**Unstimulated phosphoproteome of mouse 3T3-L1 adipocytes exposed to TNF [1-259 of 1037]**

Differentiated mouse 3T3-L1 adipocytes were treated with the inflammatory cytokine TNF, which activates NF-kB and impairs insulin action in fat cells. Serum-starved cells without acute insulin were compared with vehicle-treated control adipocytes. Phosphopeptides were enriched before mass spectrometry.

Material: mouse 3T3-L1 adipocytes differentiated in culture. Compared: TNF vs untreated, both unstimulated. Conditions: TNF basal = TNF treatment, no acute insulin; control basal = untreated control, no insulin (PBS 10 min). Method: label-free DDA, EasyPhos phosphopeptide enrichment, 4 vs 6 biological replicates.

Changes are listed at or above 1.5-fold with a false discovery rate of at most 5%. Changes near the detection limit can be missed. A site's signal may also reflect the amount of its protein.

Of 15893 phosphorylation sites tested, 602 were higher and 435 lower in “TNF basal” than in “control basal”.

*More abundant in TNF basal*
Holliday junction recognition protein (Hjurp S602) [Q6PG16]: 20×, q=0.006; Receptor-interacting serine/threonine-protein kinase 2 (Ripk2 S411) [P58801]: 19×, q=0.001; Nucleophosmin (Npm1 S252) [Q61937]: 17×, q=0.005; Vascular cell adhesion protein 1 (Vcam1 S166) [P29533]: 16×, q=0.0001; Nuclear autoantigen Sp-100 (Sp100 S190) [O35892]: 14×, q=0.006; DNA topoisomerase 2-alpha (Top2a S1521) [Q01320]: 13×, q=0.02; Caldesmon 1 (Cald1 T705) [E9QA15]: 13×, q=0.001; Receptor-interacting serine/threonine-protein kinase 2 (Ripk2 S178) [P58801]: 13×, q=0.0008; Nuclear autoantigen Sp-100 (Sp100 S314) [O35892]: 13×, q=0.0008; Cationic amino acid transporter 2 (Slc7a2 S645) [P18581]: 12×, q=0.001; Transmembrane protein 176B (Tmem176b S253) [Q9R1Q6]: 12×, q=0.0007; Gremlin-1 (Grem1 S77) [O70326]: 11×, q=0.02.
Golgin subfamily A member 4 (Golga4 S73) [Q91VW5]: 11×, q=0.02; Polycomb protein Suz12 (Suz12 S541) [Q80U70]: 11×, q=0.04; Calpastatin (Cast S223) [P51125]: 11×, q=0.04; CD44 antigen (Cd44 S754) [P15379]: 10×, q=0.02; Protein PIMREG (Pimreg S128) [Q8BFY7]: 9.7×, q=0.002; Na(+)/H(+) exchange regulatory cofactor NHE-RF1 (Nherf1 T288) [P70441]: 9.7×, q=0.04; Osteopontin (Spp1 S290) [P10923]: 9.4×, q=0.001; Sorting nexin-10 (Snx10 S175) [Q9CWT3]: 9.4×, q=0.01; Targeting protein for Xklp2 (Tpx2 S486) [A2APB8]: 9.2×, q=0.02; PHD finger protein 11 (Phf11 S17) [A6H5X4]: 9×, q=0.0001; Ankyrin repeat domain-containing protein 55 (Ankrd55 S474) [Q8BLD6]: 8.9×, q=0.0006; Gremlin-2 (Grem2 S56) [O88273]: 8.7×, q=0.0001.
Small ribosomal subunit protein mS26 (Mrps26 T44) [Q80ZS3]: 8.6×, q=0.005; Importin subunit alpha-1 (Kpna2 S62) [P52293]: 8.4×, q=0.007; Proteasome subunit beta type-10 (Psmb10 S229) [O35955]: 8.3×, q=0.02; RAD51-associated protein 1 (Rad51ap1 S148) [Q8C551]: 8.1×, q=0.05; Nucleolar and coiled-body phosphoprotein 1 (Nolc1 S646) [E9Q5C9]: 8×, q=0.005; Stathmin (Stmn1 S38) [P54227]: 8×, q=0.003; Osteopontin (Spp1 S231) [P10923]: 7.8×, q=0.0005; Osteopontin (Spp1 S228) [P10923]: 7.8×, q=0.0005; Osteopontin (Spp1 S234) [P10923]: 7.8×, q=0.0006; Osteopontin (Spp1 S283) [P10923]: 7.8×, q=0.005; Transgelin-2 (Tagln2 S7) [Q9WVA4]: 7.8×, q=0.002; Osteopontin (Spp1 S61 and/or S62) [P10923]: 7.6×, q=0.0001.
Interferon-induced helicase C domain-containing protein 1 (Ifih1 S294) [Q8R5F7]: 7.4×, q=0.005; CD44 antigen (Cd44 S742) [P15379]: 7.3×, q=0.0007; Melanoma-associated antigen D1 (Maged1 S166) [Q9QYH6]: 7.2×, q=0.05; Tyrosine-protein kinase JAK2 (Jak2 T525) [Q62120]: 7.2×, q=0.04; Proliferation marker protein Ki-67 (Mki67 S1587) [E9PVX6]: 7.1×, q=0.02; Receptor-interacting serine/threonine-protein kinase 2 (Ripk2 S364) [P58801]: 7×, q=0.0008; Nucleophosmin (Npm1 T217) [Q61937]: 6.7×, q=0.006; Myb-binding protein 1A (Mybbp1a S1253) [Q7TPV4]: 6.7×, q=0.04; FAT atypical cadherin 1 (Fat1 S4533) [A0A1L1SQU7]: 6.6×, q=0.04; Nucleolar and coiled-body phosphoprotein 1 (Nolc1 T600) [E9Q5C9]: 6.4×, q=0.001; Retroelement silencing factor 1 (Resf1 S1142) [Q5DTW7]: 6.3×, q=0.02; Protein NDRG1 (Ndrg1 S333) [Q62433]: 6.3×, q=0.004.
Anillin (Anln S180) [Q8K298]: 6.2×, q=0.006; Nuclear factor NF-kappa-B p100 subunit (Nfkb2 T425) [Q9WTK5]: 6.2×, q=0.002; SH3 domain-containing kinase-binding protein 1 (Sh3kbp1 S537) [Q8R550]: 6.2×, q=0.05; Interferon-activable protein 202 (Ifi202 S37) [Q9R002]: 6.2×, q=0.001; Fos-related antigen 2 (Fosl2 S19) [P47930]: 6.1×, q=0.01; Vesicle-trafficking protein SEC22b (Sec22b S175) [O08547]: 6.1×, q=0.01; HIRA-interacting protein 3 (Hirip3 T391) [Q8BLH7]: 6×, q=0.05; Receptor-interacting serine/threonine-protein kinase 2 (Ripk2 S412) [P58801]: 5.9×, q=0.001; Osteopontin (Spp1 T170) [P10923]: 5.9×, q=0.04; TAF15 RNA polymerase II, TATA box binding protein (TBP)-associated factor (Taf15 S512) [Q8BQ46]: 5.9×, q=0.04; DNA ligase 1 (Lig1 S51) [P37913]: 5.9×, q=0.0001; Protocadherin 7 (Pcdh7 T1013) [A0A0A6YY83]: 5.7×, q=0.009.
Osteopontin (Spp1 S162) [P10923]: 5.6×, q=0.009; Nuclear ubiquitous casein and cyclin-dependent kinase substrate 1 (Nucks1 T179) [Q80XU3]: 5.6×, q=0.0006; Targeting protein for Xklp2 (Tpx2 S737) [A2APB8]: 5.5×, q=0.002; Disks large-associated protein 5 (Dlgap5 S70) [Q8K4R9]: 5.4×, q=0.004; Protocadherin 7 (Pcdh7 S1011) [A0A0A6YY83]: 5.3×, q=0.04; Glycylpeptide N-tetradecanoyltransferase 2 (Nmt2 S61) [O70311]: 5.3×, q=0.04; Cyclin-dependent kinase 1 (Cdk1/Cdk2/Cdk3 T14 and/or Y15) [P11440]: 5.3×, q=0.004; Protocadherin 7 (Pcdh7 S974) [A0A0A6YY83]: 5.2×, q=0.001; Myristoylated alanine-rich C-kinase substrate (Marcks S27) [P26645]: 5.1×, q=0.0007; Fos-related antigen 2 (Fosl2 S120) [P47930]: 5.1×, q=0.02; Brain acid soluble protein 1 (Basp1 S131) [Q91XV3]: 5.1×, q=0.003; Synemin (Synm S599) [Q70IV5]: 5×, q=0.004.
Layilin (Layn S286) [Q8C351]: 5×, q=0.001; Three-prime repair exonuclease 1 (Trex1 S167) [Q91XB0]: 5×, q=0.009; Macrophage colony-stimulating factor 1 (Csf1 S538) [P07141]: 5×, q=0.05; DNA-directed RNA polymerase I subunit RPA34 (Polr1g S170) [Q76KJ5]: 4.9×, q=0.01; Tropomyosin alpha-1 chain (Tpm1 S206) [P58771]: 4.9×, q=0.0007; Maternal embryonic leucine zipper kinase (Melk S521) [Q61846]: 4.9×, q=0.008; Sorbin and SH3 domain-containing protein 2 (Sorbs2 S339) [Q3UTJ2]: 4.9×, q=0.0002; Transcription factor JunB (Junb S248) [P09450]: 4.8×, q=0.002; Protocadherin 7 (Pcdh7 S989) [A0A0A6YY83]: 4.8×, q=0.0009; Nuclear distribution protein nudE homolog 1 (Nde1 S282) [Q9CZA6]: 4.8×, q=0.009; Growth arrest-specific protein 7 (Gas7 S108) [Q60780]: 4.8×, q=0.0004; Syncoilin (Sync S32) [Q9EPM5]: 4.8×, q=0.008.
Pleckstrin homology domain-containing family O member 2 (Plekho2 T296) [Q8K124]: 4.7×, q=0.03; TATA element modulatory factor (Tmf1 T360) [B9EKI3]: 4.7×, q=0.009; Transgelin-2 (Tagln2 S163) [Q9WVA4]: 4.6×, q=0.0003; Forkhead box protein S1 (Foxs1 S138) [Q61574]: 4.6×, q=0.0007; Mutated in colorectal cancers (Mcc S469) [E9PWI3]: 4.6×, q=0.005; Interferon alpha/beta receptor 2 (Ifnar2 S403) [O35664]: 4.5×, q=0.0003; High mobility group protein HMG-I/HMG-Y (Hmga1 T53) [P17095]: 4.5×, q=0.005; Condensin complex subunit 2 (Ncaph S83) [Q8C156]: 4.5×, q=0.006; Caldesmon 1 (Cald1 S157) [E9QA15]: 4.5×, q=0.05; Ran-specific GTPase-activating protein (Ranbp1 S14) [P34022]: 4.5×, q=0.02; Pleckstrin homology domain-containing family O member 2 (Plekho2 T233) [Q8K124]: 4.5×, q=0.02; Large ribosomal subunit protein uL11 (Rpl12 S38) [P35979]: 4.4×, q=0.0007.
Fos-related antigen 1 (Fosl1 S74) [P48755]: 4.4×, q=0.01; Lamin-B1 (Lmnb1 T21) [P14733]: 4.4×, q=0.02; MARCKS-related protein (Marcksl1 S36) [P28667]: 4.4×, q=0.002; Ribonucleoside-diphosphate reductase subunit M2 (Rrm2 S20) [P11157]: 4.4×, q=0.04; Growth arrest-specific protein 7 (Gas7 T98) [Q60780]: 4.3×, q=0.05; Stathmin (Stmn1 S63) [P54227]: 4.3×, q=0.01; Proteasome subunit beta type-10 (Psmb10 S22) [O35955]: 4.3×, q=0.01; Versican core protein (Vcan S2582) [Q62059]: 4.2×, q=0.04; Ring finger protein 113A1 (Rnf113a1 S85) [Q8R3P8]: 4.2×, q=0.01; Leucine-rich repeat flightless-interacting protein 1 (Lrrfip1 S614) [Q3UZ39]: 4.2×, q=0.01; Lamin-B1 (Lmnb1 S392 and/or S394) [P14733]: 4.1×, q=0.001; Fractalkine (Cx3cl1 S262) [O35188]: 4.1×, q=0.005.
AHNAK nucleoprotein (Ahnak S5414) [E9Q616]: 4.1×, q=0.04; Serine/threonine-protein kinase DCLK1 (Dclk1 S36) [Q9JLM8]: 4.1×, q=0.03; Supervillin (Svil S877) [Q8K4L3]: 4.1×, q=0.002; Centrosomal P4.1-associated protein (Cpap S748) [Q569L8]: 4×, q=0.02; WW domain-containing adapter protein with coiled-coil (Wac T538) [Q924H7]: 4×, q=0.02; MICAL-like protein 2 (Micall2 S768) [Q3TN34]: 4×, q=0.002; Macrophage colony-stimulating factor 1 (Csf1 S530) [P07141]: 4×, q=0.004; Interferon-induced transmembrane protein 3 (Ifitm3 Y20) [Q9CQW9]: 3.9×, q=0.0006; Protocadherin 7 (Pcdh7 S1000) [A0A0A6YY83]: 3.9×, q=0.02; AHNAK nucleoprotein (Ahnak S5557) [E9Q616]: 3.9×, q=0.006; Ring finger protein 113A1 (Rnf113a1 S84) [Q8R3P8]: 3.9×, q=0.03; Retinoblastoma-like protein 1 (Rbl1 S1031) [Q64701]: 3.9×, q=0.03.
Lysine--tRNA ligase (Kars1 S592) [Q99MN1]: 3.9×, q=0.05; MICAL-like protein 2 (Micall2 S766) [Q3TN34]: 3.9×, q=0.004; Transcription factor JunB (Junb T252) [P09450]: 3.8×, q=0.006; SAM and SH3 domain-containing protein 1 (Sash1 S1008) [P59808]: 3.8×, q=0.05; AHNAK nucleoprotein 2 (Ahnak2 S686) [Q3URZ6]: 3.8×, q=0.009; Nucleophosmin (Npm1 S70) [Q61937]: 3.8×, q=0.002; AHNAK nucleoprotein (Ahnak T719) [E9Q616]: 3.7×, q=0.01; Transcription factor JunB (Junb S256) [P09450]: 3.7×, q=0.01; EF-hand domain-containing protein D2 (Efhd2 S74) [Q9D8Y0]: 3.7×, q=0.006; Caldesmon 1 (Cald1 S764) [E9QA15]: 3.7×, q=0.02.

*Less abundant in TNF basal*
AN1-type zinc finger protein 3 (Zfand3 S124) [Q497H0]: 35×, q=0.002; Inactive tyrosine-protein kinase PEAK1 (Peak1 Y632) [Q69Z38]: 8.7×, q=0.05; DEP domain-containing mTOR-interacting protein (Deptor S267) [Q570Y9]: 7.4×, q=0.02; Lysosomal-trafficking regulator (Lyst S2156) [P97412]: 6.2×, q=0.03; B-cell CLL/lymphoma 7 protein family member A (Bcl7a S110) [Q9CXE2]: 6.1×, q=0.04; Zinc finger FYVE domain-containing protein 26 (Zfyve26 S607) [Q5DU37]: 6.1×, q=0.007; Glycerol-3-phosphate acyltransferase 1, mitochondrial (Gpam S435) [Q61586]: 5.9×, q=0.01; 6-phosphofructo-2-kinase/fructose-2, 6-biphosphatase 3 splice variant 2 (Pfkfb3 S507) [A7UAK5]: 5.9×, q=0.04; Acetyl-CoA carboxylase 2 (Acacb S182) [E9Q4Z2]: 5.9×, q=0.05; Insulin receptor substrate 1 (Irs1 Y608) [P35569]: 5.8×, q=0.005; BCAS3 microtubule associated cell migration factor (Bcas3 S492) [Q8CCN5]: 5.8×, q=0.03; Lysine-specific demethylase PHF2 (Phf2 T479) [Q9WTU0]: 5.7×, q=0.03; Pre-mRNA-splicing factor 38A (Prpf38a S260 and/or S262) [Q4FK66]: 5.4×, q=0.04; Influenza virus NS1A-binding protein homolog (Ivns1abp S336) [Q920Q8]: 5.4×, q=0.03; Phosphoenolpyruvate carboxykinase, cytosolic [GTP] (Pck1 S19) [Q9Z2V4]: 5.3×, q=0.006; Beta-3 adrenergic receptor (Adrb3 S247) [P25962]: 5.2×, q=0.005; WD repeat-containing protein 81 (Wdr81 S302) [Q5ND34]: 4.8×, q=0.02; Insulin receptor substrate 1 (Irs1 S318) [P35569]: 4.8×, q=0.0005; Ragulator complex protein LAMTOR1 (Lamtor1 S27) [Q9CQ22]: 4.7×, q=0.02; Clathrin heavy chain 1 (Cltc Y430) [Q68FD5]: 4.6×, q=0.01; Collagen alpha-1(III) chain (Col3a1 S1248) [P08121]: 4.6×, q=0.02; Nitric oxide synthase 3 (Nos3 S46) [P70313]: 4.6×, q=0.02; Synaptopodin (Synpo S763) [Q8CC35]: 4.5×, q=0.04; F-BAR domain only protein 2 (Fcho2 T491) [Q3UQN2]: 4.4×, q=0.01; Protein tweety homolog 2 (Ttyh2 Y494) [Q3TH73]: 4.4×, q=0.002; Adenylate cyclase type 6 (Adcy6 T55) [Q01341]: 4.4×, q=0.05; Zinc finger ZZ-type and EF-hand domain-containing protein 1 (Zzef1 S1464) [Q5SSH7]: 4.3×, q=0.03; Glycerol-3-phosphate acyltransferase 3 (Gpat3 S432) [Q8C0N2]: 4.3×, q=0.004.
Beta-3 adrenergic receptor (Adrb3 S250) [P25962]: 4.2×, q=0.01; Activated CDC42 kinase 1 (Tnk2 Y842) [O54967]: 4.2×, q=0.002; Beta-3 adrenergic receptor (Adrb3 S383) [P25962]: 4.2×, q=0.008; Zinc finger FYVE domain-containing protein 26 (Zfyve26 S605) [Q5DU37]: 4.1×, q=0.03; AF4/FMR2 family member 4 (Aff4 S486) [Q9ESC8]: 4.1×, q=0.006; Transforming growth factor-beta receptor-associated protein 1 (Tgfbrap1 S853) [Q3UR70]: 4.1×, q=0.03; Fatty acid synthase (Fasn S1577) [P19096]: 4×, q=0.03; Glycogen [starch] synthase, muscle (Gys1 Y636) [Q9Z1E4]: 4×, q=0.003; NADH dehydrogenase [ubiquinone] iron-sulfur protein 7, mitochondrial (Ndufs7 S39) [Q9DC70]: 4×, q=0.02; Hormone-sensitive lipase (Lipe S591) [P54310]: 4×, q=0.02; DENN domain containing 4A (Dennd4a S1151) [E9Q8V6]: 3.9×, q=0.02; Cyclin-dependent kinase 12 (Cdk12 Y326) [Q14AX6]: 3.9×, q=0.02; GATOR1 complex protein DEPDC5 (Depdc5 S505) [P61460]: 3.9×, q=0.004; Serine/threonine-protein kinase SIK2 (Sik2 S358) [Q8CFH6]: 3.8×, q=0.02; Phosphatidate phosphatase LPIN1 (Lpin1 S923) [Q91ZP3]: 3.7×, q=0.003; Cytoplasmic dynein 1 light intermediate chain 1 (Dync1li1 S516) [Q8R1Q8]: 3.7×, q=0.007; GATOR1 complex protein DEPDC5 (Depdc5 S502) [P61460]: 3.7×, q=0.009; Ribosomal protein S6 kinase alpha-1 (Rps6ka1 S221) [P18653]: 3.7×, q=0.03; cAMP-dependent protein kinase catalytic subunit alpha (Prkaca S339) [P05132]: 3.7×, q=0.02; Liprin-beta-1 (Ppfibp1 T398) [Q8C8U0]: 3.6×, q=0.02; MAP kinase-activated protein kinase 5 (Mapkapk5 Y189) [O54992]: 3.6×, q=0.05; Kinesin-like protein KIF1B (Kif1b S1054) [Q60575]: 3.6×, q=0.03; Ubiquitin carboxyl-terminal hydrolase 34 (Usp34 S3448) [Q6ZQ93]: 3.6×, q=0.02; Cytoplasmic dynein 1 intermediate chain 2 (Dync1i2 S91) [O88487]: 3.5×, q=0.03; Fatty acid synthase (Fasn T976) [P19096]: 3.5×, q=0.02; Tensin-2 (Tns2 Y483) [Q8CGB6]: 3.5×, q=0.005; TBC1 domain family member 4 (Tbc1d4 S577) [Q8BYJ6]: 3.5×, q=0.02; Potassium channel subfamily K member 3 (Kcnk3 S351) [O35111]: 3.5×, q=0.04.
Insulin receptor substrate 1 (Irs1 S265) [P35569]: 3.5×, q=0.006; Hyccin 2 (Hycc2 T306) [Q8C729]: 3.4×, q=0.03; RAC-beta serine/threonine-protein kinase (Akt2 T451) [Q60823]: 3.4×, q=0.008; Mitogen-activated protein kinase 6 (Mapk6 S189) [Q61532]: 3.4×, q=0.006; Transmembrane protein 245 (Tmem245 S12) [B1AZA5]: 3.4×, q=0.04; Transmembrane protein 245 (Tmem245 S16) [B1AZA5]: 3.4×, q=0.02; 5'-AMP-activated protein kinase catalytic subunit alpha-1 (Prkaa1 T368) [Q5EG47]: 3.4×, q=0.04; RAC-beta serine/threonine-protein kinase (Akt2 S126) [Q60823]: 3.4×, q=0.007; MAP kinase-interacting serine/threonine-protein kinase 2 (Mknk2 S431) [Q8CDB0]: 3.4×, q=0.03; Nuclear factor 1 A-type (Nfia S396) [Q02780]: 3.3×, q=0.03; Dedicator of cytokinesis protein 11 (Dock11 T1352) [A2AF47]: 3.3×, q=0.03; Influenza virus NS1A-binding protein homolog (Ivns1abp S338) [Q920Q8]: 3.3×, q=0.005; EH domain-binding protein 1 (Ehbp1 S442 and/or S446) [Q69ZW3]: 3.3×, q=0.02; Pyruvate kinase PKM (Pkm S127) [P52480]: 3.2×, q=0.005; Hormone-sensitive lipase (Lipe S512) [P54310]: 3.2×, q=0.005; Prelamin-A/C (Lmna T24) [P48678]: 3.2×, q=0.03; KN motif and ankyrin repeat domain-containing protein 2 (Kank2 S174) [Q8BX02]: 3.2×, q=0.02; Cytospin-B (Specc1 T357) [Q5SXY1]: 3.1×, q=0.01; Synaptojanin-1 (Synj1 Y1188) [Q8CHC4]: 3.1×, q=0.02; cGMP-inhibited 3',5'-cyclic phosphodiesterase 3B (Pde3b S296) [Q61409]: 3.1×, q=0.02; Protein Aster-B (Gramd1b T587) [Q80TI0]: 3.1×, q=0.01; Acetyl-coenzyme A synthetase, cytoplasmic (Acss2 S30) [Q9QXG4]: 3.1×, q=0.006; ATP-binding cassette sub-family D member 2 (Abcd2 S58) [Q61285]: 3.1×, q=0.02; Ral GTPase-activating protein subunit alpha-2 (Ralgapa2 S982) [A3KGS3]: 3.1×, q=0.03; GRAM domain-containing protein 2B (Gramd2b T59) [Q6PEM6]: 3.1×, q=0.05; Ubiquitin carboxyl-terminal hydrolase 20 (Usp20 T259) [Q8C6M1]: 3.1×, q=0.02; Glycogen synthase kinase-3 alpha (Gsk3a S2) [Q2NL51]: 3×, q=0.02; Protein FAM117A (Fam117a S316) [Q7TNF9]: 3×, q=0.03.
Polyisoprenoid diphosphate/phosphate phosphohydrolase PLPP6 (Plpp6 S67) [Q9D4F2]: 3×, q=0.01; Terminal nucleotidyltransferase 4B (Tent4b S44) [Q68ED3]: 3×, q=0.04; Protein Aster-B (Gramd1b S550) [Q80TI0]: 3×, q=0.006; Nuclear factor 1 A-type (Nfia T378) [Q02780]: 3×, q=0.006; Signal recognition particle subunit SRP72 (Srp72 S621) [F8VQC1]: 3×, q=0.009; RB1-inducible coiled-coil protein 1 (Rb1cc1 S649) [Q9ESK9]: 3×, q=0.05; Cyclin-dependent kinase 12 (Cdk12 S422) [Q14AX6]: 2.9×, q=0.03; Glycogen [starch] synthase, muscle (Gys1 S657) [Q9Z1E4]: 2.9×, q=0.01; Syntaxin-8 (Stx8 S159) [O88983]: 2.9×, q=0.05; Histone H1.0 (H1-0 S92) [P10922]: 2.9×, q=0.005; Lysosomal-trafficking regulator (Lyst S216) [P97412]: 2.9×, q=0.007; Glycogen [starch] synthase, muscle (Gys1 S653) [Q9Z1E4]: 2.9×, q=0.007; Nesprin-2 (Syne2 S795) [Q6ZWQ0]: 2.9×, q=0.04; Tectonin beta-propeller repeat-containing protein 1 (Tecpr1 S418) [Q80VP0]: 2.9×, q=0.03; [F-actin]-monooxygenase MICAL3 (Mical3 T684) [Q8CJ19]: 2.9×, q=0.03; Cyclin-L2 (Ccnl2 S366) [Q9JJA7]: 2.9×, q=0.02; TBC1 domain family member 4 (Tbc1d4 S348) [Q8BYJ6]: 2.9×, q=0.008; Trinucleotide repeat-containing gene 6B protein (Tnrc6b S1193) [Q8BKI2]: 2.9×, q=0.02; Tyrosine-protein phosphatase non-receptor type 14 (Ptpn14 S314) [Q62130]: 2.9×, q=0.02; Steroid hormone receptor ERR1 (Esrra S19 and/or S22) [O08580]: 2.9×, q=0.003; Lysosomal-trafficking regulator (Lyst S2160) [P97412]: 2.9×, q=0.01; SH3 domain-binding protein 4 (Sh3bp4 S278) [Q921I6]: 2.9×, q=0.02; Vacuolar protein sorting 13D (Vps13d S1725) [B1ART2]: 2.8×, q=0.03; Transcription factor COE3 (Ebf3 S466 and/or S468) [O08791]: 2.8×, q=0.03; KN motif and ankyrin repeat domain-containing protein 2 (Kank2 T178) [Q8BX02]: 2.8×, q=0.04; Serine/threonine-protein kinase ULK1 (Ulk1 T716) [O70405]: 2.8×, q=0.03; Lysosomal-trafficking regulator (Lyst S195) [P97412]: 2.8×, q=0.03; RB1-inducible coiled-coil protein 1 (Rb1cc1 S652) [Q9ESK9]: 2.8×, q=0.05.
Pyruvate carboxylase, mitochondrial (Pc S21) [Q05920]: 2.8×, q=0.03; Phosphatidate phosphatase LPIN1 (Lpin1 S328) [Q91ZP3]: 2.8×, q=0.006; Dedicator of cytokinesis protein 11 (Dock11 S158) [A2AF47]: 2.8×, q=0.007; Signal recognition particle subunit SRP72 (Srp72 S625) [F8VQC1]: 2.8×, q=0.006; Tensin-1 (Tns1 Y537) [E9Q0S6]: 2.8×, q=0.03; TBC1 domain family, member 22B (Tbc1d22b S154) [Q80VE5]: 2.8×, q=0.04; Glycogen synthase kinase-3 alpha (Gsk3a Y279) [Q2NL51]: 2.7×, q=0.02; TBC1 domain family member 4 (Tbc1d4 S598) [Q8BYJ6]: 2.7×, q=0.02; Unconventional myosin-IXa (Myo9a S2458) [Q8C170]: 2.7×, q=0.05; Glycerol-3-phosphate acyltransferase 3 (Gpat3 S68) [Q8C0N2]: 2.7×, q=0.03; Regulation of nuclear pre-mRNA domain-containing protein 2 (Rprd2 S506) [Q6NXI6]: 2.7×, q=0.04; Acetyl-coenzyme A synthetase, cytoplasmic (Acss2 S267) [Q9QXG4]: 2.7×, q=0.03; Dolichol-phosphate mannosyltransferase subunit 1 (Dpm1 S13) [O70152]: 2.7×, q=0.01; Brefeldin A-inhibited guanine nucleotide-exchange protein 2 (Arfgef2 S1518) [A2A5R2]: 2.7×, q=0.03; Raftlin-2 (Rftn2 S429) [Q8CHX7]: 2.7×, q=0.05; Pleckstrin homology domain-containing family G member 5 (Plekhg5 S938) [Q66T02]: 2.7×, q=0.04; Diacylglycerol O-acyltransferase 1 (Dgat1 S40) [Q9Z2A7]: 2.7×, q=0.03.

Sites on inflammatory proteins such as Vcam1 S166, Ripk2, Sp100, the immunoproteasome subunit Psmb10 and Cd44 are higher. Sites on cell-cycle proteins such as Top2a, Tpx2 and Rad51ap1 are also higher, which may reflect protein induction or a shift towards a less differentiated state. Adipocyte metabolic sites (Pck1 S19, Acacb S182, Gpam S435) and Irs1 Y608 and S318 are lower.